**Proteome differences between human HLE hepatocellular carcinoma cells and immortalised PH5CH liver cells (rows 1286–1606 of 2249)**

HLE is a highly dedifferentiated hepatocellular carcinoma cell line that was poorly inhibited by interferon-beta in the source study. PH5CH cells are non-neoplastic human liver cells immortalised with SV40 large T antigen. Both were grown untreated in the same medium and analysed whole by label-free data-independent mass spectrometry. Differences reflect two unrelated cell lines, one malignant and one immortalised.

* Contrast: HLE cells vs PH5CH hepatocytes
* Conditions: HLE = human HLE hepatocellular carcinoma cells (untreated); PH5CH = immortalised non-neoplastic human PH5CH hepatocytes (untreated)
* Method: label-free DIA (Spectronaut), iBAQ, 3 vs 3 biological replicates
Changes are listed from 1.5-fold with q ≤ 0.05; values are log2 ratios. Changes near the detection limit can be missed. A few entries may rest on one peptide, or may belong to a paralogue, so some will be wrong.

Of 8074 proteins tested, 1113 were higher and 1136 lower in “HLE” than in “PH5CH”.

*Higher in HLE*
Tetratricopeptide repeat protein 21B (TTC21B): +1.1; Gephyrin (GPHN): +1.1; Tumor necrosis factor receptor superfamily member 10A (TNFRSF10A): +1.1; 1-acyl-sn-glycerol-3-phosphate acyltransferase epsilon (AGPAT5): +1.1; ER membrane protein complex subunit 9 (EMC9): +1.1; Secretory carrier-associated membrane protein 1 (SCAMP1): +1.1; HEAT repeat-containing protein 6 (HEATR6): +1.1; Metal cation symporter ZIP14 (SLC39A14): +1.1.
Peptidyl-prolyl cis-trans isomerase FKBP1A (FKBP1A): +1.1; Arf-GAP with Rho-GAP domain, ANK repeat and PH domain-containing protein 1 (ARAP1): +1.1; Transmembrane protein 126A (TMEM126A): +1.1; Nucleosome assembly protein 1-like 1 (NAP1L1): +1.1; Insulin-like growth factor 2 mRNA-binding protein 1 (IGF2BP1): +1.1; Bifunctional arginine demethylase and lysyl-hydroxylase JMJD6 (JMJD6): +1.1; NBAS subunit of NRZ tethering complex (NBAS): +1.1; Protein canopy homolog 3 (CNPY3): +1.1.
RNA binding motif protein, X-linked-like-1 (RBMXL1): +1.1; Glutamine-dependent NAD(+) synthetase (NADSYN1): +1.1; CD109 antigen (CD109): +1.1; Epsin-3 (EPN3): +1.1; Triokinase/FMN cyclase (TKFC): +1.1; E3 ubiquitin/ISG15 ligase TRIM25 (TRIM25): +1.1; Transcriptional activator protein Pur-alpha (PURA): +1.1; Acyl-coenzyme A thioesterase 1 (ACOT1): +1.1.
Transcriptional repressor NF-X1 (NFX1): +1.1; Zinc finger protein 787 (ZNF787): +1.1; V-type proton ATPase 116 kDa subunit a 1 (ATP6V0A1): +1.1; F-actin-uncapping protein LRRC16A (CARMIL1): +1.1; tRNA-splicing endonuclease subunit Sen54 (TSEN54): +1.1; N-acetyl-D-glucosamine kinase (NAGK): +1.1; Protein LDOC1 (LDOC1): +1.1; Fasciculation and elongation protein zeta-2 (FEZ2): +1.1.
Bifunctional phosphoribosylaminoimidazole carboxylase/phosphoribosylaminoimidazole succinocarboxamide synthetase (PAICS): +1.1; Serine/threonine-protein kinase ULK3 (ULK3): +1.1; Ubiquitin carboxyl-terminal hydrolase 32 (USP32): +1.1; U3 small nucleolar RNA-associated protein 15 homolog (UTP15): +1.1; Protein-S-isoprenylcysteine O-methyltransferase (ICMT): +1.1; Ubiquitin-like domain-containing CTD phosphatase 1 (UBLCP1): +1.1; Charged multivesicular body protein 6 (CHMP6): +1.1; FAD-linked sulfhydryl oxidase ALR (GFER): +1.1.
Mitochondrial fission regulator 1-like (MTFR1L): +1.1; D-3-phosphoglycerate dehydrogenase (PHGDH): +1.1; E3 ubiquitin-protein ligase Midline-1 (MID1): +1.1; NEDD8-activating enzyme E1 regulatory subunit (NAE1): +1.1; Nucleotide exchange factor SIL1 (SIL1): +1.0; Protein YIF1B (YIF1B): +1.0; Mitochondrial import inner membrane translocase subunit Tim17-B (TIMM17B): +1.0; Translation machinery-associated protein 16 (TMA16): +1.0.
Ribonucleoprotein PTB-binding 2 (RAVER2): +1.0; Calcium/calmodulin-dependent protein kinase type II subunit delta (CAMK2D): +1.0; m7GpppX diphosphatase (DCPS): +1.0; Stromal membrane-associated protein 1 (SMAP1): +1.0; Ubiquitin-conjugating enzyme E2 E3 (UBE2E3): +1.0; Ubiquinone biosynthesis O-methyltransferase, mitochondrial (COQ3): +1.0; Chromobox protein homolog 2 (CBX2): +1.0; Phosphatidylinositol-3-phosphatase SAC1 (SACM1L): +1.0.
Endoribonuclease YbeY (YBEY): +1.0; Programmed cell death protein 2-like (PDCD2L): +1.0; NudC domain-containing protein 2 (NUDCD2): +1.0; Interleukin-1 receptor-associated kinase 1 (IRAK1): +1.0; Leukotriene A-4 hydrolase (LTA4H): +1.0; Asparagine synthetase [glutamine-hydrolyzing] (ASNS): +1.0; Syntaxin-binding protein 4 (STXBP4): +1.0; KIF-binding protein (KIFBP): +1.0.
Sperm-associated antigen 5 (SPAG5): +1.0; Coiled-coil and C2 domain-containing protein 1B (CC2D1B): +1.0; Prolyl endopeptidase (PREP): +1.0; Magnesium-dependent phosphatase 1 (MDP1): +1.0; Folliculin (FLCN): +1.0; Thiol S-methyltransferase TMT1A (TMT1A): +1.0; Neurabin-2 (PPP1R9B): +1.0; RING finger protein 11 (RNF11): +1.0.
Sec1 family domain-containing protein 2 (SCFD2): +1.0; Ubiquitin carboxyl-terminal hydrolase MINDY-3 (MINDY3): +1.0; Interferon-inducible double-stranded RNA-dependent protein kinase activator A (PRKRA): +1.0; E3 ubiquitin-protein ligase RING1 (RING1): +1.0; Rho-associated protein kinase 1 (ROCK1): +1.0; Twinfilin-1 (TWF1): +1.0; Importin-11 (IPO11): +1.0; PDZ domain-containing protein 8 (PDZD8): +1.0.
Pantothenate kinase 3 (PANK3): +1.0; Vasodilator-stimulated phosphoprotein (VASP): +1.0; Epsin-1 (EPN1): +1.0; RalA-binding protein 1 (RALBP1): +1.0; Phosphatidylinositol-3-phosphate phosphatase MTMR1 (MTMR1): +1.0; Dihydrofolate reductase (DHFR): +1.0; Gasdermin-E (GSDME): +1.0; Protein arginine N-methyltransferase 3 (PRMT3): +1.0.
Dedicator of cytokinesis protein 10 (DOCK10): +1.0; Importin-13 (IPO13): +1.0; BolA-like protein 2 (BOLA2): +1.0; Ubiquitin-conjugating enzyme E2 variant 3 (UEVLD): +1.0; DNA topoisomerase 3-beta-1 (TOP3B): +1.0; pre-rRNA 2'-O-ribose RNA methyltransferase FTSJ3 (FTSJ3): +1.0; Oligophrenin-1 (OPHN1): +1.0; Mitochondrial carrier homolog 2 (MTCH2): +1.0.
Mannose-1-phosphate guanylyltransferase catalytic subunit beta (GMPPB): +1.0; Serine/threonine-protein kinase RIO2 (RIOK2): +1.0; ATP-dependent RNA helicase DHX29 (DHX29): +1.0; Sorting nexin-5 (SNX5): +1.0; Optic atrophy 3 protein (OPA3): +1.0; Transcription factor BTF3 homolog 4 (BTF3L4): +1.0; Ribosome biogenesis protein BOP1 (BOP1): +1.0; Rho GTPase-activating protein 10 (ARHGAP10): +1.0.
Neurochondrin (NCDN): +1.0; Torsin-3A (TOR3A): +1.0; HEAT repeat-containing protein 5B (HEATR5B): +1.0; N-acylneuraminate cytidylyltransferase (CMAS): +1.0; Phosphatase and actin regulator 4 (PHACTR4): +1.0; Methionine-R-sulfoxide reductase B3 (MSRB3): +1.0; Peroxiredoxin-4 (PRDX4): +1.0; Formin-like protein 3 (FMNL3): +1.0.
cAMP-dependent protein kinase type II-alpha regulatory subunit (PRKAR2A): +1.0; Importin subunit alpha-7 (KPNA6): +1.0; ERO1-like protein alpha (ERO1A): +1.0; Centriole and centriolar satellite protein OFD1 (OFD1): +1.0; OTU domain-containing protein 5 (OTUD5): +1.0; Signal recognition particle 19 kDa protein (SRP19): +1.0; Protein DDI1 homolog 2 (DDI2): +1.0; Arylsulfatase B (ARSB): +1.0.
Zinc finger protein 511 (ZNF511): +1.0; Serine/threonine-protein phosphatase 2A 56 kDa regulatory subunit alpha isoform (PPP2R5A): +1.0; Centrosomal protein of 44 kDa (CEP44): +1.0; Ribonucleoside-diphosphate reductase subunit M2 (RRM2): +1.0; Branched-chain alpha-ketoacid dehydrogenase kinase (BCKDK): +1.0; Target of rapamycin complex subunit LST8 (MLST8): +1.0; Bis(5'-nucleosyl)-tetraphosphatase [asymmetrical] (NUDT2): +0.9; AP-3 complex subunit sigma-1 (AP3S1): +0.9.
Superkiller complex protein 3 (SKIC3): +0.9; B-cell receptor-associated protein 29 (BCAP29): +0.9; Protein phosphatase 1 regulatory subunit 12C (PPP1R12C): +0.9; TATA-binding protein-associated factor 2N (TAF15): +0.9; DNA-directed RNA polymerase I subunit RPA34 (POLR1G): +0.9; C-Jun-amino-terminal kinase-interacting protein 4 (SPAG9): +0.9; Neurogenic locus notch homolog protein 2 (NOTCH2): +0.9; E3 ubiquitin-protein ligase SMURF2 (SMURF2): +0.9.
Striatin-4 (STRN4): +0.9; Pleckstrin homology domain-containing family A member 6 (PLEKHA6): +0.9; Cyanocobalamin reductase / alkylcobalamin dealkylase (MMACHC): +0.9; Cytoplasmic dynein 2 heavy chain 1 (DYNC2H1): +0.9; Microtubule-associated protein RP/EB family member 1 (MAPRE1): +0.9; Terminal uridylyltransferase 4 (TUT4): +0.9; TOM1-like protein 1 (TOM1L1): +0.9; Polyamine-transporting ATPase 13A3 (ATP13A3): +0.9.
Phosphatidylinositol-binding clathrin assembly protein (PICALM): +0.9; Diacylglycerol lipase-beta (DAGLB): +0.9; Sorting nexin-14 (SNX14): +0.9; L-lactate dehydrogenase A chain (LDHA): +0.9; Serine protease HTRA2, mitochondrial (HTRA2): +0.9; Gamma-soluble NSF attachment protein (NAPG): +0.9; Importin-4 (IPO4): +0.9; Phosphomevalonate kinase (PMVK): +0.9.
Rap guanine nucleotide exchange factor 6 (RAPGEF6): +0.9; NmrA-like family domain-containing protein 1 (NMRAL1): +0.9; Trinucleotide repeat-containing gene 6A protein (TNRC6A): +0.9; Serine/threonine-protein kinase RIO3 (RIOK3): +0.9; Peroxisomal multifunctional enzyme type 2 (HSD17B4): +0.9; Iron-sulfur cluster co-chaperone protein HscB (HSCB): +0.9; Glutathione S-transferase omega-1 (GSTO1): +0.9; Protein S100-A10 (S100A10): +0.9.

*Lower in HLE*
Transmembrane protein 132A (TMEM132A): -1.1; Heat shock 70 kDa protein 14 (HSPA14): -1.1; NADP-dependent malic enzyme (ME1): -1.1; Protein phosphatase 1 regulatory subunit 3D (PPP1R3D): -1.1; PRKR-interacting protein 1 (PRKRIP1): -1.1; Gamma-adducin (ADD3): -1.1; Coiled-coil and C2 domain-containing protein 1A (CC2D1A): -1.1; Serine/threonine-protein kinase 3 (STK3): -1.1.
Amine oxidase [flavin-containing] A (MAOA): -1.1; Histone H1.4 (H1-4): -1.1; Protein transport protein Sec24D (SEC24D): -1.1; Isoaspartyl peptidase/L-asparaginase (ASRGL1): -1.1; Exosome complex exonuclease RRP44 (DIS3): -1.1; Oxysterol-binding protein-related protein 3 (OSBPL3): -1.1; Brain acid soluble protein 1 (BASP1): -1.1; Protein N-terminal glutamine amidohydrolase (NTAQ1): -1.1.
Cytosolic purine 5'-nucleotidase (NT5C2): -1.1; HLA class I histocompatibility antigen, A alpha chain (HLA-A): -1.1; Arpin (ARPIN): -1.1; RNA polymerase-associated protein RTF1 homolog (RTF1): -1.1; UPF0598 protein C8orf82 (C8orf82): -1.1; Lysine-specific demethylase RSBN1L (RSBN1L): -1.1; DNA-directed RNA polymerase II subunit GRINL1A (POLR2M): -1.1; Nucleolar MIF4G domain-containing protein 1 (NOM1): -1.1.
Translin-associated protein X (TSNAX): -1.1; Ubiquitin thioesterase otulin (OTULIN): -1.1; DNA (cytosine-5)-methyltransferase 1 (DNMT1): -1.1; UBX domain-containing protein 7 (UBXN7): -1.1; Vesicle transport through interaction with t-SNAREs homolog 1A (VTI1A): -1.1; Protein FAM32A (FAM32A): -1.1; Anaphase-promoting complex subunit CDC26 (CDC26): -1.1; 2,4-dienoyl-CoA reductase [(3E)-enoyl-CoA-producing], mitochondrial (DECR1): -1.1.
Protein polybromo-1 (PBRM1): -1.1; Centrosome-associated protein 350 (CEP350): -1.1; Pyrroline-5-carboxylate reductase 2 (PYCR2): -1.1; Transport and Golgi organization protein 1 homolog (MIA3): -1.1; Histone-lysine N-methyltransferase SMYD3 (SMYD3): -1.1; Up-regulator of cell proliferation (URGCP): -1.1; Cytosolic arginine sensor for mTORC1 subunit 2 (CASTOR2): -1.1; FAST kinase domain-containing protein 4 (TBRG4): -1.1.
Denticleless protein homolog (DTL): -1.1; NAD kinase 2, mitochondrial (NADK2): -1.1; Tyrosine-protein kinase ABL2 (ABL2): -1.1; Centrosomal protein of 41 kDa (CEP41): -1.1; Myosin light chain kinase, smooth muscle (MYLK): -1.1; Complex I intermediate-associated protein 30, mitochondrial (NDUFAF1): -1.1; Maleylacetoacetate isomerase (GSTZ1): -1.1; Arginine and glutamate-rich protein 1 (ARGLU1): -1.1.
Sedoheptulokinase (SHPK): -1.0; Rho GTPase-activating protein SYDE1 (SYDE1): -1.0; Kinesin-like protein KIF13B (KIF13B): -1.0; Rab GTPase-binding effector protein 1 (RABEP1): -1.0; Bcl-2-like protein 1 (BCL2L1): -1.0; LysM and putative peptidoglycan-binding domain-containing protein 1 (LYSMD1): -1.0; SWI/SNF-related matrix-associated actin-dependent regulator of chromatin subfamily A member 2 (SMARCA2): -1.0; Metastasis-associated protein MTA2 (MTA2): -1.0.
U7 snRNA-associated Sm-like protein LSm11 (LSM11): -1.0; [Pyruvate dehydrogenase [acetyl-transferring]]-phosphatase 1, mitochondrial (PDP1): -1.0; Tropomyosin alpha-1 chain (TPM1): -1.0; Twinkle mtDNA helicase (TWNK): -1.0; Methyl-CpG-binding domain protein 3 (MBD3): -1.0; Transmembrane protein 169 (TMEM169): -1.0; HMG box transcription factor BBX (BBX): -1.0; EH domain-containing protein 1 (EHD1): -1.0.
Ubiquitin-like protein 4A (UBL4A): -1.0; Nucleoporin NUP42 (NUP42): -1.0; Protein FAM241B (FAM241B): -1.0; Golgi apparatus protein 1 (GLG1): -1.0; Constitutive coactivator of PPAR-gamma-like protein 1 (FAM120A): -1.0; Haloacid dehalogenase-like hydrolase domain-containing protein 3 (HDHD3): -1.0; Proto-oncogene tyrosine-protein kinase Src (SRC): -1.0; 2-oxoadipate dehydrogenase complex component E1 (DHTKD1): -1.0.
Leucine-rich repeat flightless-interacting protein 1 (LRRFIP1): -1.0; Ankyrin repeat domain-containing protein 50 (ANKRD50): -1.0; Propionyl-CoA carboxylase beta chain, mitochondrial (PCCB): -1.0; Sodium-coupled neutral amino acid symporter 1 (SLC38A1): -1.0; Zinc finger protein 592 (ZNF592): -1.0; BTB/POZ domain-containing protein KCTD1 (KCTD1): -1.0; CLIP-associating protein 1 (CLASP1): -1.0; Pinin (PNN): -1.0.
FAS-associated death domain protein (FADD): -1.0; ATP synthase mitochondrial F1 complex assembly factor 2 (ATPAF2): -1.0; Ribosome quality control complex subunit TCF25 (TCF25): -1.0; DNA-(apurinic or apyrimidinic site) endonuclease 2 (APEX2): -1.0; BAR/IMD domain-containing adapter protein 2 (BAIAP2): -1.0; 18S rRNA aminocarboxypropyltransferase (TSR3): -1.0; StAR-related lipid transfer protein 7, mitochondrial (STARD7): -1.0; Induced myeloid leukemia cell differentiation protein Mcl-1 (MCL1): -1.0.
Dimethyladenosine transferase 2, mitochondrial (TFB2M): -1.0; Actin-related protein 2/3 complex subunit 5-like protein (ARPC5L): -1.0; Ubiquitin-conjugating enzyme E2 H (UBE2H): -1.0; Pseudouridylate synthase RPUSD2 (RPUSD2): -1.0; Cyclin-A2 (CCNA2): -1.0; Monofunctional C1-tetrahydrofolate synthase, mitochondrial (MTHFD1L): -1.0; Prostate tumor-overexpressed gene 1 protein (PTOV1): -1.0; Poly [ADP-ribose] polymerase 1 (PARP1): -1.0.
Exocyst complex component 6 (EXOC6): -1.0; Dehydrogenase/reductase SDR family member 7B (DHRS7B): -1.0; Glycerophosphodiester phosphodiesterase 1 (GDE1): -1.0; Forkhead box protein K1 (FOXK1): -1.0; Geminin (GMNN): -1.0; Nuclear pore complex protein Nup155 (NUP155): -1.0; Mitotic-spindle organizing protein 2B (MZT2B): -1.0; General transcription factor II-I (GTF2I): -1.0.
Uncharacterized protein C1orf122 (C1orf122): -1.0; Transcription initiation factor TFIID subunit 2 (TAF2): -1.0; DNA polymerase epsilon subunit 3 (POLE3): -1.0; Secretory carrier-associated membrane protein 2 (SCAMP2): -1.0; Ubiquitin-conjugating enzyme E2 G1 (UBE2G1): -1.0; Polyadenylate-binding protein-interacting protein 1 (PAIP1): -1.0; Tight junction protein 1 (TJP1): -1.0; Pentraxin-related protein PTX3 (PTX3): -1.0.
Extended synaptotagmin-2 (ESYT2): -1.0; MAGUK p55 subfamily member 2 (MPP2): -1.0; Tyrosine-protein kinase BAZ1B (BAZ1B): -1.0; Glycerol-3-phosphate dehydrogenase, mitochondrial (GPD2): -1.0; Astrocytic phosphoprotein PEA-15 (PEA15): -1.0; Spindlin-1 (SPIN1): -1.0; 3-hydroxyisobutyrate dehydrogenase, mitochondrial (HIBADH): -1.0; Zinc finger CCCH domain-containing protein 8 (ZC3H8): -1.0.
Poly(ADP-ribose) glycohydrolase (PARG): -1.0; NudC domain-containing protein 3 (NUDCD3): -1.0; Dynein axonemal heavy chain 8 (DNAH8): -1.0; Gamma-glutamylcyclotransferase (GGCT): -0.9; Tubulin--tyrosine ligase (TTL): -0.9; Nucleoredoxin (NXN): -0.9; BET1 homolog (BET1): -0.9; Calmodulin-regulated spectrin-associated protein 2 (CAMSAP2): -0.9.
Mitotic spindle assembly checkpoint protein MAD2A (MAD2L1): -0.9; Carnitine O-palmitoyltransferase 2, mitochondrial (CPT2): -0.9; Nuclear valosin-containing protein-like (NVL): -0.9; tRNA methyltransferase 10 homolog A (TRMT10A): -0.9; Transgelin-2 (TAGLN2): -0.9; Gamma-aminobutyric acid receptor-associated protein-like 2 (GABARAPL2): -0.9; Transcription elongation factor, mitochondrial (TEFM): -0.9; Hsp90 co-chaperone Cdc37 (CDC37): -0.9.
Nuclear receptor subfamily 2 group C member 2 (NR2C2): -0.9; Xaa-Pro aminopeptidase 3 (XPNPEP3): -0.9; Codanin-1 (CDAN1): -0.9; CCR4-NOT transcription complex subunit 6-like (CNOT6L): -0.9; Transcriptional regulator ATRX (ATRX): -0.9; E3 ubiquitin-protein ligase SMURF1 (SMURF1): -0.9; Transcription factor 20 (TCF20): -0.9; Guanylate kinase (GUK1): -0.9.
Glycogenin-1 (GYG1): -0.9; Protein FMC1 homolog (FMC1): -0.9; Mitotic deacetylase-associated SANT domain protein (MIDEAS): -0.9; DnaJ homolog subfamily C member 2 (DNAJC2): -0.9; DNA repair and recombination protein RAD54B (RAD54B): -0.9; Transmembrane protein 161A (TMEM161A): -0.9; Chromodomain-helicase-DNA-binding protein 3 (CHD3): -0.9; Unconventional myosin-Ib (MYO1B): -0.9.
Cytochrome c oxidase subunit 7A2, mitochondrial (COX7A2): -0.9; UDP-glucose:glycoprotein glucosyltransferase 1 (UGGT1): -0.9; RNA polymerase I-specific transcription initiation factor RRN3 (RRN3): -0.9; Ribosomal protein S6 kinase alpha-1 (RPS6KA1): -0.9; Transferrin receptor protein 1 (TFRC): -0.9; Kinesin-like protein KIFC3 (KIFC3): -0.9; Recombining binding protein suppressor of hairless (RBPJ): -0.9; Centromere protein C (CENPC): -0.9.
L-lactate dehydrogenase B chain (LDHB): -0.9.